**Arginine add-back in mouse pancreatic cancer cells grown in tumour interstitial fluid medium**

Mouse KrasG12D; Trp53-null pancreatic ductal adenocarcinoma cells were grown for 24 hours in TIFM, a medium mimicking the low-arginine nutrient environment of pancreatic tumours, either as is or with arginine raised to 1.149 mM, both with lipid-replete serum. Arginine restriction is proposed to suppress the lipogenic transcription factor SREBP1, in part through the amino-acid sensor GCN2, lowering synthesis of saturated and monounsaturated fatty acids.

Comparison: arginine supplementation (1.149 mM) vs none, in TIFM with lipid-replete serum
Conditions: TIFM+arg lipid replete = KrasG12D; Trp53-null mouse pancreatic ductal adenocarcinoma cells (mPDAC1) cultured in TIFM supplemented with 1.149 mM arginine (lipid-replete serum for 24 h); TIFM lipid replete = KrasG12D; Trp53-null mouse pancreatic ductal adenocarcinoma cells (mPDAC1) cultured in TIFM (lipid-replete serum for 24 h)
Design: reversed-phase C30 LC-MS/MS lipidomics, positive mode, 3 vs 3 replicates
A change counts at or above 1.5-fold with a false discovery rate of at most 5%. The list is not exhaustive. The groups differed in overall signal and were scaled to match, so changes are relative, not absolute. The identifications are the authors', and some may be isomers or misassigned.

Of 708 compounds compared, 91 were higher and 101 lower in “TIFM+arg lipid replete” than in “TIFM lipid replete”.

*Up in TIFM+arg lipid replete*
PC 16:0_18:0: 5.4-fold, 3/3 agree, q=1e-05; PE P-18:0/16:0: 5.3-fold, 3/3 agree, q=7e-05; TG O-18:0_18:1_22:4: 4.5-fold, 3/3 agree, q=0.02; TG O-16:0_18:1_22:4: 4.2-fold, 3/3 agree, q=4e-05; LPC O-22:6: 4.1-fold, 3/3 agree, q=0.002; PE P-16:0_16:0: 3.9-fold, 3/3 agree, q=6e-05; TG O-18:1_18:1_22:6: 3.9-fold, 3/3 agree, q=0.0005; TG O-18:0_16:0_22:4: 3.7-fold, 3/3 agree, q=0.0002; TG O-16:0_18:0_20:4: 3.6-fold, 3/3 agree, q=0.0004; TG O-16:0_22:4_22:5: 3.5-fold, 3/3 agree, q=0.0004; TG O-16:1_22:3_22:4: 3.3-fold, 3/3 agree, q=0.0005; PC O-35:1: 3.1-fold, 3/3 agree, q=0.0009; LPC P-22:6: 3-fold, 3/3 agree, q=0.005; PC 33:0: 3-fold, 3/3 agree, q=0.0001; PE O-40:6: 2.9-fold, 3/3 agree, q=8e-05; CAR 14:0: 2.9-fold, 3/3 agree, q=0.0009; PC O-36:0: 2.9-fold, 3/3 agree, q=0.0003; DG O-18:1_22:6: 2.8-fold, 3/3 agree, q=0.004; TG O-14:0_18:0_22:4: 2.8-fold, 3/3 agree, q=0.0002; TG O-16:0_16:0_20:4: 2.8-fold, 3/3 agree, q=0.0006; PC 19:0_18:1: 2.7-fold, 3/3 agree, q=0.007; TG O-43:7_15:0: 2.7-fold, 3/3 agree, q=0.0009; TG O-20:1_16:1_18:1: 2.7-fold, 3/3 agree, q=0.003; LPE 22:4: 2.7-fold, 3/3 agree, q=0.005; PE O-38:4: 2.7-fold, 3/3 agree, q=0.0001; CAR 16:0: 2.7-fold, 3/3 agree, q=0.0005; LPC P-20:5: 2.6-fold, 3/3 agree, q=0.005; TG O-18:0_14:0_22:5: 2.5-fold, 3/3 agree, q=0.0002; PC 35:0: 2.5-fold, 3/3 agree, q=0.0009.
PC 39:5: 2.5-fold, 3/3 agree, q=0.002; PC O-34:0: 2.5-fold, 3/3 agree, q=0.0002; PE O-40:5: 2.4-fold, 3/3 agree, q=0.0003; TG O-20:0_16:2_18:1: 2.4-fold, 3/3 agree, q=0.03; PC 36:0: 2.4-fold, 3/3 agree, q=0.001; TG O-16:0_22:5_22:5: 2.4-fold, 3/3 agree, q=0.003; TG O-18:0_16:1_18:1: 2.4-fold, 3/3 agree, q=0.0002; LPE 22:5: 2.3-fold, 3/3 agree, q=0.02; TG P-14:2_18:1_22:0: 2.3-fold, 3/3 agree, q=0.001; PC O-37:4: 2.3-fold, 3/3 agree, q=0.02; PC O-33:0: 2.3-fold, 3/3 agree, q=0.002; TG O-38:3_16:0: 2.3-fold, 3/3 agree, q=0.01; DG O-18:0_22:5: 2.2-fold, 3/3 agree, q=0.01; PC 32:4: 2.2-fold, 3/3 agree, q=0.04; SM 18:2;O2/18:0: 2.2-fold, 3/3 agree, q=0.009; TG O-12:0_22:1_22:6: 2.2-fold, 3/3 agree, q=0.0007; PE P-18:0_22:5: 2.1-fold, 3/3 agree, q=0.002; PC O-39:9: 2.1-fold, 3/3 agree, q=0.004; PE O-34:1: 2.1-fold, 3/3 agree, q=0.001; PC 41:5: 2.1-fold, 3/3 agree, q=0.01; DG O-18:0_22:6: 2.1-fold, 3/3 agree, q=0.03; PE 39:7: 2-fold, 3/3 agree, q=0.008; TG O-16:0_22:5_22:6: 2-fold, 3/3 agree, q=0.003; SM 19:2;O2: 2-fold, 3/3 agree, q=0.01; PE 23:4: 2-fold, 3/3 agree, q=0.001; HexCer 20:0;O2/20:4: 2-fold, 3/3 agree, q=0.001; SM 18:1;O2/18:0: 2-fold, 3/3 agree, q=0.0009; PC 17:0: 2-fold, 3/3 agree, q=0.001; TG O-16:0_16:0_18:3: 2-fold, 3/3 agree, q=0.05.
PE P-18:1_22:4: 1.9-fold, 3/3 agree, q=0.002; PE P-18:0_22:4: 1.9-fold, 3/3 agree, q=0.002; TG O-14:0_18:1_20:0: 1.9-fold, 3/3 agree, q=0.003; PC 38:6: 1.9-fold, 3/3 agree, q=0.007; LPC P-18:1: 1.9-fold, 3/3 agree, q=0.02; TG O-13:0_19:1_22:5: 1.9-fold, 3/3 agree, q=0.003; HexCer 38:1;O2: 1.9-fold, 3/3 agree, q=0.001; PC 37:2: 1.9-fold, 3/3 agree, q=0.006; PC 44:8: 1.9-fold, 3/3 agree, q=0.05; PC O-39:8: 1.9-fold, 3/3 agree, q=0.006; PE 38:6: 1.9-fold, 3/3 agree, q=0.01; TG O-18:1_16:0_16:3: 1.8-fold, 3/3 agree, q=0.02; PC O-37:8: 1.8-fold, 3/3 agree, q=0.02; DG O-16:0_22:5: 1.8-fold, 3/3 agree, q=0.03; TG O-10:0_16:0_24:1: 1.8-fold, 3/3 agree, q=0.002; TG O-22:1_12:1_16:0: 1.8-fold, 3/3 agree, q=0.005; TG O-18:0_18:0_22:5: 1.8-fold, 3/3 agree, q=0.03; SM 38:1;O2: 1.8-fold, 3/3 agree, q=0.007; PE 40:7: 1.8-fold, 3/3 agree, q=0.004; LPC P-16:1: 1.8-fold, 3/3 agree, q=0.03; PC 39:6: 1.7-fold, 3/3 agree, q=0.02; PC 41:6: 1.7-fold, 3/3 agree, q=0.02; TG O-32:0_22:6: 1.7-fold, 3/3 agree, q=0.004; PC 32:0: 1.7-fold, 3/3 agree, q=0.002; Cer 18:1;O2/20:0: 1.7-fold, 3/3 agree, q=0.04; TG O-16:0_18:1_20:1: 1.7-fold, 3/3 agree, q=0.02; PE P-20:1_22:5: 1.7-fold, 3/3 agree, q=0.02; PE 38:7: 1.7-fold, 3/3 agree, q=0.02; HexCer 18:1;O2/22:1: 1.7-fold, 3/3 agree, q=0.004.
PC O-40:4: 1.7-fold, 3/3 agree, q=0.009; SM 40:2;O2: 1.6-fold, 3/3 agree, q=0.004; Cer 18:1;O2/18:0: 1.6-fold, 3/3 agree, q=0.005; PE 34:0: 1.6-fold, 3/3 agree, q=0.01.

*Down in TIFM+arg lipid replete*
TG 18:1_22:6_24:0: 7.9-fold, 3/3 agree, q=3e-05; TG 22:6_40:0: 5.6-fold, 3/3 agree, q=8e-05; TG 16:0_22:6_24:1: 5.3-fold, 3/3 agree, q=3e-05; TG 18:0_18:0_24:2: 5.1-fold, 3/3 agree, q=3e-05; TG 22:6_40:1: 5.1-fold, 3/3 agree, q=3e-05; TG 18:1_22:5_24:0: 4.6-fold, 3/3 agree, q=4e-05; TG 16:1_18:1_26:1: 4-fold, 3/3 agree, q=4e-05; TG 16:1_20:0_24:0: 4-fold, 3/3 agree, q=3e-05; TG 18:2_20:2_24:0: 3.9-fold, 3/3 agree, q=0.0002; PS 36:1: 3.9-fold, 3/3 agree, q=0.0002; TG 16:0_16:0_24:0: 3.9-fold, 3/3 agree, q=0.0002; TG 17:1_18:1_24:1: 3.9-fold, 3/3 agree, q=0.0002; TG 16:0_20:3_24:0: 3.8-fold, 3/3 agree, q=0.0001; TG 16:0_18:1_25:1: 3.7-fold, 3/3 agree, q=0.0001; TG 22:4_42:1: 3.5-fold, 3/3 agree, q=0.0002; TG 18:1_20:4_24:1: 3.4-fold, 3/3 agree, q=0.0002; TG 18:1_18:1_26:3: 3.4-fold, 3/3 agree, q=0.0002; PC 42:1: 3.2-fold, 3/3 agree, q=3e-05; TG 16:1_20:0_20:0: 3.2-fold, 3/3 agree, q=4e-05; PI 18:0_20:4: 3.2-fold, 3/3 agree, q=0.0009; TG 20:0_20:1_20:3: 3.2-fold, 3/3 agree, q=0.0003; PC O-37:9: 3.2-fold, 3/3 agree, q=0.01; CE 26:5: 3.2-fold, 3/3 agree, q=0.002; PC 44:2: 3.1-fold, 3/3 agree, q=0.0001; TG 18:1_20:0_20:2: 2.9-fold, 3/3 agree, q=0.0001; TG 14:0_16:0_24:0: 2.8-fold, 3/3 agree, q=0.0003; PC 42:2: 2.8-fold, 3/3 agree, q=8e-05; TG 18:1_22:5_24:1: 2.8-fold, 3/3 agree, q=0.001.
PC 44:1: 2.8-fold, 3/3 agree, q=0.0003; TG 18:1_20:0_22:6: 2.7-fold, 3/3 agree, q=0.0001; TG 16:0_18:0_23:1: 2.7-fold, 3/3 agree, q=0.0007; TG 15:0_20:1_22:1: 2.6-fold, 3/3 agree, q=0.0003; TG 18:1_18:2_22:1: 2.6-fold, 3/3 agree, q=0.0001; PA O-16:2_20:3: 2.5-fold, 3/3 agree, q=0.005; TG 18:1_20:2_22:5: 2.5-fold, 3/3 agree, q=0.006; PE 42:1: 2.4-fold, 3/3 agree, q=0.002; TG 22:5_40:2: 2.4-fold, 3/3 agree, q=0.0002; SM 44:1;O2: 2.3-fold, 3/3 agree, q=0.0004; TG 18:0_18:1_19:0: 2.3-fold, 3/3 agree, q=0.0007; PC 40:0: 2.3-fold, 3/3 agree, q=0.0002; CE 24:6: 2.2-fold, 3/3 agree, q=0.005; PE P-14:0_20:4: 2.2-fold, 3/3 agree, q=0.0005; TG 18:0_18:1_20:1: 2.2-fold, 3/3 agree, q=0.0002; PE O-14:1_18:2: 2.1-fold, 3/3 agree, q=0.002; HexCer 44:1;O2: 2.1-fold, 3/3 agree, q=0.0005; PE 20:0_20:4: 2-fold, 3/3 agree, q=0.001; TG 16:0_20:1_22:5: 2-fold, 3/3 agree, q=0.002; TG 66:11: 2-fold, 3/3 agree, q=0.005; PE O-34:4: 2-fold, 3/3 agree, q=0.003; DG 18:0_20:5: 2-fold, 3/3 agree, q=0.004; TG 18:1_22:3_22:4: 2-fold, 3/3 agree, q=0.002; PE 38:1: 1.9-fold, 3/3 agree, q=0.002; DG 18:0_20:3: 1.9-fold, 3/3 agree, q=0.03; PE 20:5_16:0: 1.9-fold, 3/3 agree, q=0.002; PE P-15:0_20:4: 1.9-fold, 3/3 agree, q=0.003; LPC 30:1: 1.9-fold, 3/3 agree, q=0.002.
TG 18:0_18:0_20:3: 1.9-fold, 3/3 agree, q=0.0007; TG 18:1_20:1_22:5: 1.9-fold, 3/3 agree, q=0.002; TG 18:0_20:0_20:4: 1.9-fold, 3/3 agree, q=0.002; TG 18:1_20:0_22:4: 1.9-fold, 3/3 agree, q=0.002; TG 18:1_18:3_22:1: 1.8-fold, 3/3 agree, q=0.0007; TG 16:0_20:3_22:1: 1.8-fold, 3/3 agree, q=0.003; TG 16:1_22:5_24:6: 1.8-fold, 3/3 agree, q=0.002; Cer 18:2;O2/24:0: 1.8-fold, 3/3 agree, q=0.003; TG 18:1_20:1_22:4: 1.8-fold, 3/3 agree, q=0.002; CE 24:3: 1.8-fold, 3/3 agree, q=0.02; TG 22:6_42:4: 1.8-fold, 3/3 agree, q=0.007; DG 18:0_20:4: 1.8-fold, 3/3 agree, q=0.03; TG 15:0_19:1_21:1: 1.8-fold, 3/3 agree, q=0.002; PE P-16:0/20:5: 1.7-fold, 3/3 agree, q=0.003; PC 14:0_14:0: 1.7-fold, 3/3 agree, q=0.001; PC 30:2: 1.7-fold, 3/3 agree, q=0.01; PC 30:3: 1.7-fold, 3/3 agree, q=0.04; PE P-17:0_20:4: 1.7-fold, 3/3 agree, q=0.003; PE P-16:0/20:4: 1.7-fold, 3/3 agree, q=0.006; TG O-10:0_8:0_20:4: 1.7-fold, 3/3 agree, q=0.02; SM 41:4;O3: 1.7-fold, 3/3 agree, q=0.01; TG 16:0_18:0_18:0: 1.7-fold, 3/3 agree, q=0.007; PE 40:4: 1.7-fold, 3/3 agree, q=0.007; PE P-20:0_20:4: 1.7-fold, 3/3 agree, q=0.01; PC 42:3: 1.7-fold, 3/3 agree, q=0.01; TG 16:0_18:0_20:1: 1.7-fold, 3/3 agree, q=0.002; PC 40:2: 1.7-fold, 3/3 agree, q=0.005; TG 14:0_16:1_22:6: 1.6-fold, 3/3 agree, q=0.01.
TG O-4:0_14:0_20:3: 1.6-fold, 3/3 agree, q=0.02; PE 21:1_15:1: 1.6-fold, 3/3 agree, q=0.007; PE 18:0_20:5: 1.6-fold, 3/3 agree, q=0.003; PE P-16:0/20:3: 1.6-fold, 3/3 agree, q=0.005; PE 18:0_20:4: 1.6-fold, 3/3 agree, q=0.007; PC 38:0: 1.6-fold, 3/3 agree, q=0.01; PC 34:5: 1.6-fold, 3/3 agree, q=0.04; TG 17:1_18:1_20:1: 1.6-fold, 3/3 agree, q=0.008; TG 14:0_18:1_24:3: 1.6-fold, 3/3 agree, q=0.005; PC 44:5: 1.6-fold, 3/3 agree, q=0.03; TG 20:6_22:0_22:4: 1.6-fold, 3/3 agree, q=0.007; TG 17:1_18:1_22:3: 1.6-fold, 3/3 agree, q=0.01; PC 38:3: 1.5-fold, 3/3 agree, q=0.01; PC 40:8: 1.5-fold, 3/3 agree, q=0.008; PC 42:6: 1.5-fold, 3/3 agree, q=0.03; PE 20:4_16:0: 1.5-fold, 3/3 agree, q=0.01; TG 19:0_39:6: 1.5-fold, 3/3 agree, q=0.02.

Ether-linked triacylglycerols and ether or plasmalogen phospholipids make up much of the increase with arginine, alongside the acylcarnitines CAR 14:0 and CAR 16:0. Decreases are dominated by triacylglycerols carrying very long chains such as 24:0, 24:1 and 26:1. The shift is even stronger in cells grown in RPMI-1640, which also contains arginine but differs from this medium in other nutrients.